## HOP3 Hsp70-Hsp90 organizing protein 3 in Arabidopsis thaliana

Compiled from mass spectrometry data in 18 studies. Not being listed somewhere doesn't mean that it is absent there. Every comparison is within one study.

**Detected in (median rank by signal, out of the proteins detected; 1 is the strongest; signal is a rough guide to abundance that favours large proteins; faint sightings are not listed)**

* cell suspension culture  rank 960 of 4800 (1 study)
* seed  rank 1500 of 7800 (1 study)
* dry seed  rank 1200 of 2800 (1 study)
* cultured cells  rank 1800 of 4700 (2 studies, 850 to 2700)
* seedling  rank 2500 of 5600 (8 studies, middle half 1500 to 2900)
* root  rank 3100 of 7800 (2 studies, 2800 to 3500)

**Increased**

* Cvi-0 vs Col-0, imbibed seeds, monosomal fraction, in seeds of Arabidopsis thaliana accession Cvi-0 vs seeds of Arabidopsis thaliana accession Col-0: 6.9x (n=3)
* Cvi-0 vs Col-0, imbibed seeds, polysomal fraction, in seeds of Arabidopsis thaliana accession Cvi-0 vs seeds of Arabidopsis thaliana accession Col-0: 6.4x (n=3)
* gun1-101 clpc1 double mutant (20 days) vs wild type (11 days), in seedlings of Arabidopsis thaliana Col-0: quantified only in gun1 clpc1 double (n=3)
* heat acclimation (37 °C, 4.5 h) vs control 22 °C, rof1 rof2 double mutant, in rof1 rof2 double mutant Arabidopsis thaliana seedlings: 5.8x (n=3)
* nitrogen starvation vs control with nitrogen, in atg5 knockout, in Arabidopsis thaliana plants: 1.6x (n=4)
* carbon starvation vs control with carbon, in atg7 knockout, in Arabidopsis thaliana plants: 2.8x (n=4)

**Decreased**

* YFP-AFP2 overexpression vs Col-0 wild type, in dry seeds of Arabidopsis thaliana: 3.6x (n=3)
* YFP-AFP2 overexpression vs dwa1 dwa2 double mutant, both in dwa1 dwa2 background, in dry seeds of Arabidopsis thaliana: 2.1x (n=3)
* imbibed (48 h) vs after-ripened seeds, monosomal fraction, in seeds of Arabidopsis thaliana accession Col-0: 2.9x (n=3)
* imbibed (48 h) vs freshly harvested seeds, polysomal fraction, in seeds of Arabidopsis thaliana accession Col-0: 5.1x (n=3)
* 72 h white light vs 0 h (etiolated), in whole seedlings of Arabidopsis thaliana Col-0 grown 3 days in the dark: 2.2x (n=3)
* var1-1 mutant vs wild type, at 22 °C, in whole Arabidopsis thaliana plants: 3x (n=3)